## Proteome of untreated AML12 mouse hepatocyte cells [1-395 of 7508]

AML12 is a non-transformed hepatocyte cell line from mouse liver that is widely used to model liver cell responses in culture. These cells are the untreated controls of an experiment testing how platelets and the ER stress inducer tunicamycin affect hepatocytes.

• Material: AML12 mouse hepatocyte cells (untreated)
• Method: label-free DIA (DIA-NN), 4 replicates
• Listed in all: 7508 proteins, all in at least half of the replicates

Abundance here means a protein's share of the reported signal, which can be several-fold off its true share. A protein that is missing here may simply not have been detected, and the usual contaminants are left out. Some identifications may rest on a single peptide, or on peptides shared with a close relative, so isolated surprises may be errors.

| gene | share (%) |
| --- | --- |
| H4c1 | 2.3 |
| H2ax/H2ac21 | 2 |
| Actb/Actg1/Acta1 | 1 |
| Krt8 | 1 |
| Krt18/Krt19 | 0.77 |
| Eef1a1 | 0.71 |
| S100a6 | 0.71 |
| H3-5/H3c1/H3c2/… | 0.69 |
| Sfn/Ywhag/Ywhae/… | 0.68 |
| Eno1/Eno2/Eno3 | 0.67 |
| Tuba1c | 0.64 |
| Gapdh | 0.62 |
| Pkm | 0.59 |
| Hsp90ab1 | 0.56 |
| H2bc18/H2bc26 | 0.54 |
| Hsp90b1/Hsp90ab1 | 0.53 |
| Hspa8 | 0.53 |
| Rps27a/Uba52 | 0.51 |
| Tuba4a/Tuba1c/Tuba8 | 0.47 |
| Hsp90aa1/Hsp90ab1 | 0.45 |
| Eif4a2/Eif4a1 | 0.42 |
| Anxa2 | 0.41 |
| Eftud2/Eef2 | 0.41 |
| Tubb1/Tubb4b/Tubb5/… | 0.4 |
| Ppia | 0.4 |
| H1-2/H1-4/H1-3 | 0.4 |
| Prdx1 | 0.39 |
| Cfl1/Cfl2 | 0.38 |
| Eef2 | 0.36 |
| Ldha | 0.36 |
| Krt19/Krt14/Krt42/… | 0.34 |
| Anxa4 | 0.34 |
| Ezr/Msn/Rdx | 0.33 |
| Slc25a4/Slc25a5/Slc25a31 | 0.32 |
| Tagln2 | 0.31 |
| Actg1 | 0.31 |
| Rpl27a | 0.31 |
| Slc25a5 | 0.31 |
| H1-4 | 0.3 |
| Tubb5/Tubb2a/Tubb2b/… | 0.3 |
| Hnrnpa2b1 | 0.3 |
| Ywhaz | 0.3 |
| Tubb4b/Tubb5/Tubb2a/… | 0.3 |
| Vim | 0.28 |
| Hnrnpa3 | 0.28 |
| Anxa3 | 0.27 |
| Arf4/Arf1/Arf5/… | 0.27 |
| Rps28 | 0.27 |
| Nme1/Nme2 | 0.26 |
| Gsto1 | 0.25 |
| Hspe1 | 0.25 |
| Rps9 | 0.24 |
| Rack1 | 0.24 |
| Prdx6 | 0.24 |
| Mdh2 | 0.24 |
| Prdx5 | 0.24 |
| Actbl2 | 0.24 |
| Rab35 | 0.23 |
| Pgk1 | 0.23 |
| H1-5 | 0.23 |
| Atp5f1a | 0.23 |
| Prdx4/Prdx1 | 0.23 |
| Aldoa | 0.22 |
| Txn | 0.22 |
| Npm1 | 0.22 |
| Rps18 | 0.22 |
| Psat1 | 0.22 |
| Eef1g | 0.22 |
| Tkt | 0.22 |
| Rps8 | 0.22 |
| Rps3 | 0.22 |
| Rpl18 | 0.21 |
| Ftl1 | 0.21 |
| Arhgdia | 0.21 |
| Pgam1 | 0.21 |
| Tpm3/Tpm1/Tpm2 | 0.21 |
| Rps25 | 0.21 |
| H2ac4/H2ac6/H2ac7/… | 0.21 |
| Anxa5 | 0.21 |
| Atp5f1b | 0.2 |
| Pfn1 | 0.2 |
| Ncl | 0.2 |
| Ran | 0.2 |
| Rab15 | 0.2 |
| Rpl35 | 0.2 |
| Rpl23a | 0.19 |
| Phgdh | 0.19 |
| Pdia3 | 0.19 |
| Hspd1 | 0.18 |
| Rpl31 | 0.17 |
| Hint1 | 0.17 |
| Rpsa | 0.17 |
| Rpl13 | 0.17 |
| Hspa9 | 0.17 |
| Slc25a3 | 0.17 |
| Hnrnpa1 | 0.17 |
| Actn4/Actn1 | 0.16 |
| Rps15a | 0.16 |
| Rps13 | 0.16 |
| Rps14 | 0.16 |
| Afg2a | 0.16 |
| Rpl4 | 0.15 |
| Pgk2/Pgk1 | 0.15 |
| Rps4x | 0.15 |
| Rpl19 | 0.15 |
| Rpl27 | 0.15 |
| Rps16 | 0.15 |
| Ddx17/Ddx5 | 0.15 |
| Serpinb6 | 0.15 |
| Rps7 | 0.15 |
| Stip1 | 0.15 |
| Arf1/Arf2 | 0.14 |
| Rps6 | 0.14 |
| Rpl22 | 0.14 |
| Rps2 | 0.14 |
| Rpl6 | 0.14 |
| Hnrnpu | 0.14 |
| Gsta4/Gsta3 | 0.14 |
| Pbld2/Pbld1 | 0.14 |
| Eif4a1 | 0.13 |
| Hnrnpab | 0.13 |
| Pebp1 | 0.13 |
| Uba1 | 0.13 |
| Srsf5/Srsf6/Srsf4 | 0.13 |
| Rpl14 | 0.13 |
| Krt20 | 0.13 |
| Rpl8 | 0.13 |
| Nefl/Vim/Des | 0.13 |
| Eef1b | 0.13 |
| Eif5a | 0.13 |
| Rpl26 | 0.13 |
| Rpl7 | 0.13 |
| Rpl12 | 0.13 |
| Rps3a | 0.13 |
| Mdh1 | 0.13 |
| D1Pas1/Ddx17/Ddx5/… | 0.12 |
| Rpl15 | 0.12 |
| Tpi1 | 0.12 |
| Cs | 0.12 |
| Rpl23 | 0.12 |
| Vcp | 0.12 |
| Hnrnpk | 0.12 |
| Rpl10 | 0.12 |
| Nme2 | 0.12 |
| P4hb | 0.12 |
| Prdx2 | 0.12 |
| Idh1/Idh2 | 0.12 |
| Rps11 | 0.11 |
| Msn/Rdx | 0.11 |
| Rplp0 | 0.11 |
| Flna | 0.11 |
| Glud1 | 0.11 |
| Rps21 | 0.11 |
| Arpc4 | 0.11 |
| Sfpq/Nono | 0.11 |
| Rpl7a | 0.11 |
| Lrrc59 | 0.11 |
| Ddx39a/Ddx39b | 0.11 |
| Rplp2 | 0.11 |
| Hspa5 | 0.11 |
| Rpl11 | 0.11 |
| Cct8 | 0.1 |
| Vdac2 | 0.1 |
| Eef1d | 0.1 |
| Myh9 | 0.1 |
| Mif | 0.1 |
| Rps20 | 0.1 |
| Fth1 | 0.1 |
| Rps12 | 0.1 |
| Rpl10a | 0.1 |
| Pcna | 0.099 |
| Fkbp1a | 0.099 |
| Trap1 | 0.099 |
| Rpl13a | 0.098 |
| Tpt1 | 0.098 |
| Rpl35a | 0.098 |
| Hnrnph1/Hnrnph2/Hnrnpf | 0.098 |
| Pcbp1 | 0.098 |
| Eppk1 | 0.098 |
| Lgals1 | 0.097 |
| Ahcy | 0.097 |
| Ywhae | 0.097 |
| Fbll1 | 0.096 |
| Ptbp1 | 0.096 |
| Rida | 0.095 |
| Tcp1 | 0.095 |
| Rbm3 | 0.094 |
| Aldh1a7/Aldh1a1/Aldh2/… | 0.094 |
| Lgals2 | 0.092 |
| Clic1 | 0.091 |
| Ddx21 | 0.091 |
| Pabpc1 | 0.091 |
| Actn3/Actn4/Actn1/… | 0.09 |
| Pa2g4 | 0.09 |
| Kpnb1 | 0.09 |
| Hprt1 | 0.089 |
| Rps19 | 0.088 |
| Prph/Vim | 0.085 |
| Rab1a | 0.085 |
| Tgm2 | 0.085 |
| Calr | 0.085 |
| Phb1 | 0.085 |
| Dstn | 0.085 |
| Rps5 | 0.084 |
| Fus | 0.084 |
| Cct4 | 0.084 |
| Myl12b | 0.083 |
| Lamp2 | 0.083 |
| Rpl34 | 0.083 |
| Rnh1 | 0.083 |
| Rpl3 | 0.083 |
| Ywhah | 0.082 |
| Myh10/Myh9 | 0.082 |
| Lasp1 | 0.082 |
| Pgam2/Pgam1 | 0.081 |
| Vdac3 | 0.081 |
| Gsr | 0.08 |
| Gnb4/Gnb1/Gnb2 | 0.08 |
| Rab11b/Rab11a | 0.08 |
| Gstp1/Gstp2 | 0.079 |
| Hnrnpm | 0.079 |
| Cltc | 0.078 |
| Srsf1 | 0.078 |
| H1-3 | 0.078 |
| Ndufa4 | 0.078 |
| Rab7a | 0.077 |
| Ube2n | 0.077 |
| Rpl24 | 0.077 |
| Gpi | 0.076 |
| Ywhaq | 0.076 |
| Ces2a | 0.076 |
| Actr2 | 0.076 |
| Lmna | 0.075 |
| Rpl30 | 0.075 |
| Lmnb1/Lmnb2/Lmna | 0.074 |
| Rpl17 | 0.074 |
| Srsf3 | 0.074 |
| Fau | 0.074 |
| Sar1a/Sar1b | 0.074 |
| Rpl28 | 0.074 |
| Eif6 | 0.073 |
| Myl6/Myl6b | 0.073 |
| Ppib | 0.073 |
| Anxa1 | 0.072 |
| Glo1 | 0.072 |
| Pcbp2 | 0.072 |
| Cct2 | 0.071 |
| Naca | 0.071 |
| Fasn | 0.071 |
| Ube2d3/Ube2d2/Ube2d2b | 0.071 |
| Aprt | 0.071 |
| Ybx1 | 0.071 |
| Tagln3/Tagln2 | 0.071 |
| Phb2 | 0.07 |
| H2ac21 | 0.069 |
| Rps24 | 0.069 |
| Plec | 0.069 |
| Fabp5 | 0.069 |
| Rpl9 | 0.069 |
| Gclc | 0.069 |
| Tubb6 | 0.069 |
| Psmc3 | 0.068 |
| Hspa4 | 0.068 |
| Fkbp2 | 0.068 |
| Hnrnpc | 0.068 |
| Ywhab | 0.067 |
| Rps26 | 0.067 |
| Actr3 | 0.067 |
| Gdi1/Gdi2 | 0.067 |
| Ywhag | 0.067 |
| Cct6a | 0.067 |
| Ugdh | 0.066 |
| Esd | 0.066 |
| Myof | 0.066 |
| Canx | 0.066 |
| Mtco2 | 0.066 |
| Tufm | 0.066 |
| Atp5mg | 0.066 |
| Rps23 | 0.065 |
| Cndp2 | 0.065 |
| Ganab | 0.065 |
| Me1 | 0.065 |
| Rpl5 | 0.065 |
| Psmb6 | 0.064 |
| Cct3 | 0.064 |
| Anxa13 | 0.064 |
| Oat | 0.063 |
| Adss2 | 0.063 |
| Syncrip | 0.063 |
| Cct7 | 0.063 |
| Rpl29 | 0.063 |
| Ebp | 0.063 |
| Got2 | 0.063 |
| Got1 | 0.062 |
| Aldh2 | 0.062 |
| Selenbp1/Selenbp2 | 0.062 |
| Ddx5 | 0.062 |
| Trim28 | 0.061 |
| Gsta3 | 0.061 |
| Eif3c | 0.061 |
| Cct5 | 0.061 |
| Prdx3 | 0.061 |
| Rpl36 | 0.06 |
| Taldo1 | 0.06 |
| H1-0 | 0.06 |
| Arpc5 | 0.06 |
| Atp5po | 0.059 |
| Wdr1 | 0.059 |
| Gstm1/Gstm2/Gstm5/… | 0.059 |
| Vdac1 | 0.058 |
| Fbl | 0.058 |
| Srsf2 | 0.058 |
| Snrpg | 0.058 |
| Uap1l1 | 0.058 |
| Ube2v1/Ube2v2 | 0.057 |
| Hmgb1 | 0.057 |
| Ptma | 0.057 |
| Park7 | 0.057 |
| Serbp1 | 0.056 |
| Hnrnpf | 0.056 |
| Shmt2 | 0.056 |
| Actn1 | 0.056 |
| S100a11 | 0.056 |
| Asns | 0.055 |
| Gdi2 | 0.055 |
| Sumo2/Sumo3 | 0.055 |
| Snd1 | 0.055 |
| Rps27/Rps27l | 0.055 |
| Basp1 | 0.055 |
| Nono | 0.055 |
| Myh11/Myh9 | 0.055 |
| Set | 0.054 |
| Fkbp4 | 0.054 |
| Cox4i1 | 0.054 |
| Vcl | 0.053 |
| Atp5mf | 0.053 |
| Gars1 | 0.053 |
| St13 | 0.053 |
| Rac1/Rac2 | 0.053 |
| Aldh1a1 | 0.053 |
| Pcbp3/Pcbp1/Pcbp2 | 0.052 |
| Pdia6 | 0.052 |
| Atic | 0.052 |
| Anp32a/Anp32b | 0.052 |
| Rab1b | 0.052 |
| Atp5f1c | 0.052 |
| Snrpd3 | 0.052 |
| Hnrnpd | 0.052 |
| Akr1b1 | 0.051 |
| Srsf7 | 0.051 |
| Cyb5a | 0.051 |
| Txnl1 | 0.051 |
| Eml5 | 0.051 |
| Pgd | 0.05 |
| Plp2 | 0.05 |
| Mcm3 | 0.05 |
| Prkcsh | 0.05 |
| Nars1 | 0.05 |
| Rab5c/Rab5b/Rab5a | 0.05 |
| Tpm4 | 0.05 |
| Surf4 | 0.05 |
| Tmpo | 0.049 |
| Aco2 | 0.049 |
| Arpc3 | 0.049 |
| Flnb/Flna/Flnc | 0.049 |
| Ide | 0.049 |
| Dbi | 0.049 |
| Otub1 | 0.049 |
| Akr1b7/Akr1b8 | 0.049 |
| Pdia4 | 0.048 |
| Hsd17b12 | 0.048 |
| Rhoc/Rhoa | 0.048 |
| Acly | 0.048 |
| Psma1 | 0.048 |
| H2az1/H2az2 | 0.047 |
| Ppp1ca | 0.047 |
| Arpc2 | 0.046 |
| Eif3a | 0.046 |
| Ptms | 0.046 |
| Rab6a/Rab6b | 0.046 |
| Rbbp4/Rbbp7 | 0.046 |
| Psma8/Psma7 | 0.046 |
| Rps10 | 0.046 |
| Fkbp5 | 0.046 |
| Uba1y/Uba1 | 0.046 |
| Anp32b | 0.045 |
| Cyb5r3 | 0.045 |
| Gsdmd | 0.045 |
| Macroh2a2/Macroh2a1 | 0.045 |
| Rpl32 | 0.045 |
| Fen1 | 0.045 |
| Eif3e | 0.045 |
| Psma6 | 0.045 |
| Tspan8 | 0.045 |
| Elavl1 | 0.045 |

Histones, cytoskeletal actin and tubulin, glycolytic enzymes and chaperones are among the most abundant proteins, as expected for a proliferating cell line. The epithelial keratins 8 and 18 rank near the top, which fits the hepatocyte origin of the line. Classic liver secretory and urea-cycle proteins are much less prominent than in liver tissue.